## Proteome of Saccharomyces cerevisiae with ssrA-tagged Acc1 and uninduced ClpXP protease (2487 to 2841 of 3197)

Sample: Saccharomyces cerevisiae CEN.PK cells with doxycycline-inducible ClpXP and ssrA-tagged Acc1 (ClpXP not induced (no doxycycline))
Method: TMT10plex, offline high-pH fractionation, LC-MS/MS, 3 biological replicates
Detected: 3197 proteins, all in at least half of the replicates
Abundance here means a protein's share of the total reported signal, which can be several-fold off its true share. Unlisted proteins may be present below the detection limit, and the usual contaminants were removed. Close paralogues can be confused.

Symbol,Protein,Amount (ppm)
AIR1,Protein AIR1,42
PTK2,Serine/threonine-protein kinase PTK2/STK2,42
SEC20,Protein transport protein SEC20,41
MRP10,Small ribosomal subunit protein mS37,41
TAZ1,Tafazzin,41
MUK1,Protein MUK1,41
ISC1,Inositol phosphosphingolipids phospholipase C,41
TGS1,Trimethylguanosine synthase,41
REX3,RNA exonuclease 3,41
RAD7,DNA repair protein RAD7,41
SAD1,Pre-mRNA-splicing factor SAD1,41
ISN1,IMP-specific 5'-nucleotidase 1,41
IMD2,Inosine-5'-monophosphate dehydrogenase 2,41
KAP104,Importin subunit beta-2,41
PKR1,V-type ATPase assembly factor PKR1,41
CDC31,Cell division control protein 31,41
TRF5,Poly(A) RNA polymerase protein 1,41
TMS1,Membrane protein TMS1,41
CBF2,Centromere DNA-binding protein complex CBF3 subunit A,41
RTC4,Restriction of telomere capping protein 4,41
UTR1,NAD(+) kinase,41
YKL023W,Uncharacterized protein YKL023W,41
RDS3,Pre-mRNA-splicing factor RDS3,41
COQ1,"Hexaprenyl pyrophosphate synthase, mitochondrial",41
SWI4,Regulatory protein SWI4,40
UBC7,Ubiquitin-conjugating enzyme E2 7,40
VPS34,Phosphatidylinositol 3-kinase VPS34,40
MRPL15,Large ribosomal subunit protein mL57,40
SKY1,Serine/threonine-protein kinase SKY1,40
YRO2,Protein YRO2,40
PNC1,Nicotinamidase,40
CCH1,Calcium-channel protein CCH1,40
SEC22,Protein transport protein SEC22,40
DPB2,DNA polymerase epsilon subunit B,40
VPS52,Vacuolar protein sorting-associated protein 52,40
ERG7,Lanosterol synthase ERG7,40
MSP1,Outer mitochondrial transmembrane helix translocase,40
ARG2,"Amino-acid acetyltransferase, mitochondrial",40
YML119W,Uncharacterized protein YML119W,39
URN1,Pre-mRNA-splicing factor URN1,39
TDA5,Uncharacterized oxidoreductase TDA5,39
THP1,Nuclear mRNA export protein THP1,39
PUP3,Proteasome subunit beta type-3,39
TAM41,"Phosphatidate cytidylyltransferase, mitochondrial",39
CIN1,Chromosome instability protein 1,39
RTP1,RNA polymerase II assembly factor RTP1,39
GWT1,GPI-anchored wall transfer protein 1,39
HNT1,Adenosine 5'-monophosphoramidase HNT1,39
YLR173W,Putative uncharacterized protein YLR173W,39
YCR023C,Major facilitator superfamily domain-containing protein YCR023C,39
VTC5,Vacuole transporter chaperone complex subunit 5,39
DUF1,DUB-associated factor 1,39
DRN1,CWF19-like protein DRN1,39
OKP1,Inner kinetochore subunit OKP1,39
ALK1,Serine/threonine-protein kinase Haspin homolog ALK1,39
PRP3,U4/U6 small nuclear ribonucleoprotein PRP3,39
BTT1,Nascent polypeptide-associated complex subunit beta-2,39
SOL3,6-phosphogluconolactonase 3,39
KSP1,Serine/threonine-protein kinase KSP1,39
CWC27,Peptidyl-prolyl isomerase CWC27,39
MEX67,mRNA export factor MEX67,39
GYP6,GTPase-activating protein GYP6,39
USE1,Protein transport protein USE1,38
OPY1,Pleckstrin homology domain protein OPY1,38
TBS1,Uncharacterized transcriptional regulatory protein TBS1,38
HPM1,Histidine protein methyltransferase 1,38
AI2,Putative COX1/OXI3 intron 2 protein,38
DFM1,DER1-like family member protein 1,38
TRS23,Trafficking protein particle complex subunit 23,38
YND1,Golgi apyrase,38
PRP38,Pre-mRNA-splicing factor 38,38
MET1,Uroporphyrinogen-III C-methyltransferase,38
DIA4,"Serine--tRNA ligase, mitochondrial",38
PDE1,"3',5'-cyclic-nucleotide phosphodiesterase 1",38
SPP381,Pre-mRNA-splicing factor SPP381,38
AFG1,Protein AFG1,38
IMD3,Inosine-5'-monophosphate dehydrogenase 3,38
LCP5,U3 small nucleolar ribonucleoprotein protein LCP5,38
CYT2,Holocytochrome-c1 synthase,38
CDC4,Cell division control protein 4,37
RPC10,"DNA-directed RNA polymerases I, II, and III subunit RPABC4",37
GPX2,Glutathione peroxidase-like peroxiredoxin 2,37
CYT1,"Cytochrome c1, heme protein, mitochondrial",37
MRX10,MIOREX complex component 10,37
YFR045W,Uncharacterized mitochondrial carrier YFR045W,37
ARD1,N-terminal acetyltransferase A complex catalytic subunit ARD1,37
GPI16,GPI transamidase component GPI16,37
YKL018C-A,Uncharacterized protein YKL018C-A,37
RRB1,Ribosome assembly protein RRB1,37
NMA2,Nicotinamide/nicotinic acid mononucleotide adenylyltransferase 2,37
IZH1,ADIPOR-like receptor IZH1,37
HSP30,30 kDa heat shock protein,37
TRS85,Trafficking protein particle complex III-specific subunit 85,37
COX20,"Cytochrome c oxidase assembly protein COX20, mitochondrial",36
ECM5,Protein ECM5,36
YEL043W,Uncharacterized protein YEL043W,36
SCS7,Ceramide very long chain fatty acid hydroxylase SCS7,36
RRG8,"Required for respiratory growth protein 8, mitochondrial",36
GAL11,Mediator of RNA polymerase II transcription subunit 15,36
SNZ1,Pyridoxal 5'-phosphate synthase subunit SNZ1,36
RNH201,Ribonuclease H2 subunit A,36
ADD37,Alpha1-proteinase inhibitor-degradation deficient protein 37,36
CPR8,Peptidyl-prolyl cis-trans isomerase CYP8,36
NUS1,Dehydrodolichyl diphosphate synthase complex subunit NUS1,36
ERD1,Protein ERD1,36
SPC105,Outer kinetochore KNL1 complex subunit SPC105,36
PTC2,Protein phosphatase 2C homolog 2,36
ATP6,ATP synthase subunit a,36
AEP1,"ATPase expression protein 1, mitochondrial",36
PBN1,Protein PBN1,36
YLR413W,Cell membrane protein YLR413W,36
RSM10,Small ribosomal subunit protein uS10m,35
OCA2,Tyrosine-protein phosphatase-like protein OCA2,35
RSR1,Ras-related protein RSR1,35
SDS3,Transcriptional regulatory protein SDS3,35
YAP3,AP-1-like transcription factor YAP3,35
MUB1,MYND-type zinc finger protein MUB1,35
ATX2,Metal homeostasis factor ATX2,35
YGL159W,Uncharacterized protein YGL159W,35
AFT1,Iron-regulated transcriptional activator AFT1,35
RMP1,Ribonuclease MRP protein subunit RMP1,35
SNT1,Probable DNA-binding protein SNT1,35
ULS1,ATP-dependent helicase ULS1,35
AGP1,General amino acid permease AGP1,35
TRX2,Thioredoxin-2,35
ODC1,Mitochondrial 2-oxodicarboxylate carrier 1,35
DIA2,Protein DIA2,35
MED7,Mediator of RNA polymerase II transcription subunit 7,35
LDO16,Lipid droplet organization protein LDO16,35
EAR1,Protein EAR1,35
ART5,Arrestin-related trafficking adapter 5,35
YLR177W,Uncharacterized protein YLR177W,35
ESP1,Separin,34
YKU70,ATP-dependent DNA helicase II subunit 1,34
PTH2,Peptidyl-tRNA hydrolase 2,34
RAF1,Trans-acting factor D,34
CCS1,Superoxide dismutase 1 copper chaperone,34
UGA3,Transcriptional activator protein UGA3,34
PUS9,"tRNA pseudouridine(32) synthase, mitochondrial",34
NBP1,NAP1-binding protein,34
HUL5,E3 ubiquitin-protein ligase HUL5,34
PEX8,Peroxisomal biogenesis factor 8,34
YMR196W,Uncharacterized protein YMR196W,34
ATG11,Autophagy-related protein 11,34
ATR1,Aminotriazole resistance protein,34
KCC4,Probable serine/threonine-protein kinase KCC4,34
EAF1,Chromatin modification-related protein EAF1,34
BAP3,Valine amino-acid permease,34
PPS1,Dual specificity protein phosphatase PPS1,34
FCP1,RNA polymerase II subunit A C-terminal domain phosphatase,34
BRR6,Nucleus export protein BRR6,34
GLC3,"1,4-alpha-glucan-branching enzyme",34
ATP12,"Protein ATP12, mitochondrial",34
VPS41,Vacuolar protein sorting-associated protein 41,34
CBT1,Cytochrome b termination protein 1,34
FCF1,rRNA-processing protein FCF1,33
VMA9,V-type proton ATPase subunit e,33
NSI1,RNA polymerase I termination factor,33
RFT1,Man(5)GlcNAc(2)-PP-dolichol translocation protein RFT1,33
PRP40,Pre-mRNA-processing protein PRP40,33
SOV1,"Protein SOV1, mitochondrial",33
SLN1,Osmosensing histidine protein kinase SLN1,33
CDC13,Cell division control protein 13,33
ACB1,Acyl-CoA-binding protein,33
MIT1,Transcriptional regulator MIT1,33
GCY1,Glycerol 2-dehydrogenase (NADP(+)),33
GTF1,"Glutamyl-tRNA(Gln) amidotransferase subunit F, mitochondrial",33
KRE5,Killer toxin-resistance protein 5,33
MME1,Mitochondrial magnesium exporter 1,33
VPS71,Vacuolar protein sorting-associated protein 71,33
SMD1,Small nuclear ribonucleoprotein Sm D1,32
UBP16,Ubiquitin carboxyl-terminal hydrolase 16,32
KKQ8,Probable serine/threonine-protein kinase KKQ8,32
YOL036W,Uncharacterized protein YOL036W,32
ILV6,"Acetolactate synthase small subunit, mitochondrial",32
APA1,Protein APA1,32
MKK1,MAP kinase kinase MKK1/SSP32,32
GRX1,Glutaredoxin-1,32
CCZ1,Vacuolar fusion protein CCZ1,32
IRC20,Uncharacterized ATP-dependent helicase IRC20,32
CWC25,Pre-mRNA-splicing factor CWC25,32
STB6,Protein STB6,32
JIP4,Uncharacterized protein JIP4,32
YPR071W,Uncharacterized membrane protein YPR071W,32
TFS1,Carboxypeptidase Y inhibitor,32
RTK1,Probable serine/threonine-protein kinase RTK1,32
SAM50,Sorting assembly machinery 50 kDa subunit,32
MIG2,Regulatory protein MIG2,32
AIM46,"Altered inheritance of mitochondria protein 46, mitochondrial",32
MSC1,Meiotic sister chromatid recombination protein 1,32
RPB3,DNA-directed RNA polymerase II subunit RPB3,32
BEM3,GTPase-activating protein BEM3,32
HMF1,Protein HMF1,32
RRG9,"Required for respiratory growth protein 9, mitochondrial",32
VNX1,Low affinity vacuolar monovalent cation/H(+) antiporter,32
OAF3,Oleate activated transcription factor 3,32
UTP13,U3 small nucleolar RNA-associated protein 13,32
TMA23,Protein TMA23,32
SBE22,Protein SBE22,32
ENT4,Epsin-4,32
UGO1,Mitochondrial fusion and transport protein UGO1,31
NPR2,Nitrogen permease regulator 2,31
DUS4,tRNA-dihydrouridine(20a/20b) synthase [NAD(P)+],31
MRL1,Mannose 6-phosphate receptor-like protein 1,31
MSB3,GTPase-activating protein GYP3,31
TFB6,General transcription and DNA repair factor IIH subunit TFB6,31
SSU72,RNA polymerase II subunit A C-terminal domain phosphatase SSU72,31
PDR17,Phosphatidylinositol transfer protein PDR17,31
TGL5,Triacylglycerol lipase 5,31
CAK1,Serine/threonine-protein kinase CAK1,31
LYS14,Lysine biosynthesis regulatory protein LYS14,31
PDB1,"Pyruvate dehydrogenase E1 component subunit beta, mitochondrial",31
BUL2,Ubiquitin ligase-binding protein BUL2,31
MPO1,2-hydroxy-palmitic acid dioxygenase MPO1,31
PTR3,SPS-sensor component PTR3,31
DBP1,ATP-dependent RNA helicase DBP1,30
PFA4,Palmitoyltransferase PFA4,30
KEX1,Pheromone-processing carboxypeptidase KEX1,30
SUR1,Mannosyl phosphorylinositol ceramide synthase SUR1,30
KEX2,Kexin,30
FSH1,Family of serine hydrolases 1,30
SCP1,Transgelin,30
COG2,Conserved oligomeric Golgi complex subunit 2,30
YJR039W,Uncharacterized protein YJR039W,30
BAP2,Leu/Val/Ile amino-acid permease,30
GPM2,Phosphoglycerate mutase 2,30
LAM1,Membrane-anchored lipid-binding protein LAM1,30
PHR1,"Deoxyribodipyrimidine photo-lyase, mitochondrial",30
LIP2,"Octanoyltransferase, mitochondrial",30
YPL109C,"ABC1 family protein YPL109C, mitochondrial",30
PLP2,Phosducin-like protein 2,30
PAF1,RNA polymerase II-associated protein 1,30
TUS1,Rho1 guanine nucleotide exchange factor TUS1,30
SRL2,Protein SRL2,30
CST6,ATF/CREB activator 2,30
TOF2,Topoisomerase 1-associated factor 2,30
RPP2A,Large ribosomal subunit protein P2A,30
EFM2,Protein-lysine N-methyltransferase EFM2,30
TIM13,Mitochondrial import inner membrane translocase subunit TIM13,30
FMO1,Thiol-specific monooxygenase,29
NUR1,Nuclear rim protein 1,29
MTM1,Mitochondrial carrier protein MTM1,29
MMS2,Ubiquitin-conjugating enzyme variant MMS2,29
YMR155W,Uncharacterized membrane protein YMR155W,29
ATG2,Autophagy-related protein 2,29
YNL035C,Uncharacterized WD repeat-containing protein YNL035C,29
DCS2,Inactive diphosphatase DCS2,29
BUB2,Mitotic check point protein BUB2,29
YHR078W,Uncharacterized protein YHR078W,29
YOR131C,Uncharacterized hydrolase YOR131C,29
SRO77,Lethal(2) giant larvae protein homolog SRO77,29
GYP5,GTPase-activating protein GYP5,29
PPA2,"Inorganic pyrophosphatase, mitochondrial",29
PKP1,"[Pyruvate dehydrogenase (acetyl-transferring)] kinase 1, mitochondrial",29
PTC4,Protein phosphatase 2C homolog 4,29
MEP2,Ammonium transporter MEP2,29
ARP8,Actin-like protein ARP8,29
LCD1,DNA damage checkpoint protein LCD1,29
ORC2,Origin recognition complex subunit 2,29
YKL075C,Uncharacterized protein YKL075C,29
TMN2,Transmembrane 9 superfamily member 2,29
SYF1,Pre-mRNA-splicing factor SYF1,29
TRI1,Protein TRI1,29
RNH202,Ribonuclease H2 subunit B,29
DAS1,F-box protein DAS1,29
FMP25,"Protein FMP25, mitochondrial",28
TAF10,SAGA complex/transcription factor TFIID complex subunit TAF10,28
SPT10,Protein SPT10,28
TAF11,Transcription initiation factor TFIID subunit 11,28
CAF120,CCR4-NOT transcriptional complex subunit CAF120,28
CDC7,Cell division control protein 7,28
MUD2,Splicing factor MUD2,28
SCS3,Acyl-coenzyme A diphosphatase SCS3,28
HEM3,Porphobilinogen deaminase,28
UBP14,Ubiquitin carboxyl-terminal hydrolase 14,28
YDR239C,Uncharacterized protein YDR239C,28
RHO4,GTP-binding protein RHO4,28
KIP3,Kinesin-like protein KIP3,28
HSP42,Heat shock protein 42,28
KEL1,Kelch repeat-containing protein 1,28
CTF19,Inner kinetochore subunit CTF19,28
MET4,Transcriptional activator of sulfur metabolism MET4,28
SIW14,Inositol diphosphatase SIW14,28
MRS1,Mitochondrial RNA-splicing protein MRS1,28
HOT13,Helper of Tim protein 13,28
YDR476C,Uncharacterized protein YDR476C,28
MSE1,"Glutamate--tRNA ligase, mitochondrial",28
FET4,Low-affinity Fe(2+) transport protein,28
ILV1,"Threonine dehydratase, mitochondrial",28
ALT2,Inactive alanine aminotransferase,28
HDA3,HDA1 complex subunit 3,27
UBP7,Ubiquitin carboxyl-terminal hydrolase 7,27
SPT3,SAGA complex subunit SPT3,27
SEC9,Protein transport protein SEC9,27
FRE4,Ferric reductase transmembrane component 4,27
PMU1,Probable phosphoglycerate mutase PMU1,27
YGL082W,Uncharacterized protein YGL082W,27
SIR4,Regulatory protein SIR4,27
ADI1,Acireductone dioxygenase,27
CPD1,"2',3'-cyclic-nucleotide 3'-phosphodiesterase",27
MST28,Multicopy suppressor of SEC21 protein 28,27
VPS64,Vacuolar protein sorting-associated protein 64,27
SCO2,"Protein SCO2, mitochondrial",27
MDV1,Mitochondrial division protein 1,27
SPP1,COMPASS component SPP1,27
APC4,Anaphase-promoting complex subunit 4,27
NCB2,Negative cofactor 2 complex subunit beta,27
BMT2,25S rRNA (adenine(2142)-N(1))-methyltransferase,27
RRP43,Exosome complex component RRP43,27
TRR2,"Thioredoxin reductase 2, mitochondrial",27
ILM1,Protein ILM1,27
AVT4,Vacuolar amino acid transporter 4,27
NUP84,Nucleoporin NUP84,27
PTI1,Protein PTI1,26
UNG1,Uracil-DNA glycosylase,26
NCS6,Cytoplasmic tRNA 2-thiolation protein 1,26
YNR040W,Uncharacterized protein YNR040W,26
PRP22,Pre-mRNA-splicing factor ATP-dependent RNA helicase PRP22,26
MLH2,DNA mismatch repair protein MLH2,26
YJR098C,Uncharacterized protein YJR098C,26
YGL108C,Uncharacterized protein YGL108C,26
LSB6,Phosphatidylinositol 4-kinase LSB6,26
RFS1,Protein RFS1,26
INN1,Ingression protein 1,26
PRP31,Pre-mRNA-processing factor 31,26
ECM38,Glutathione hydrolase proenzyme,26
VPS53,Vacuolar protein sorting-associated protein 53,26
EUC1,Transcription factor-like protein EUC1,26
TAD3,tRNA-specific adenosine deaminase subunit TAD3,26
PEX6,Peroxisomal ATPase PEX6,26
PPM1,Leucine carboxyl methyltransferase 1,26
RUD3,GRIP domain-containing protein RUD3,26
SAP185,SIT4-associating protein SAP185,26
PKH2,Serine/threonine-protein kinase PKH2,26
YPR169W-A,Putative uncharacterized protein YPR169W-A,26
CNA1,Serine/threonine-protein phosphatase 2B catalytic subunit A1,26
DOA4,Ubiquitin carboxyl-terminal hydrolase 4,25
STR2,Cystathionine gamma-synthase,25
MDG1,Signal transduction protein MDG1,25
ATF2,Alcohol O-acetyltransferase 2,25
RIB5,Riboflavin synthase,25
YIL067C,Uncharacterized protein YIL067C,25
EKI1,Ethanolamine kinase,25
SWI5,Transcriptional factor SWI5,25
TOD6,Transcriptional regulatory protein TOD6,25
NPL4,Nuclear protein localization protein 4,25
YJR011C,Uncharacterized protein YJR011C,25
RMI1,RecQ-mediated genome instability protein 1,25
DGK1,CTP-dependent diacylglycerol kinase 1,25
YPK1,Serine/threonine-protein kinase YPK1,25
FCY1,Cytosine deaminase,25
MIC12,MICOS complex subunit MIC12,25
SKP1,Suppressor of kinetochore protein 1,25
BXI1,Bax inhibitor 1,24
YEL1,Guanine-nucleotide exchange factor YEL1,24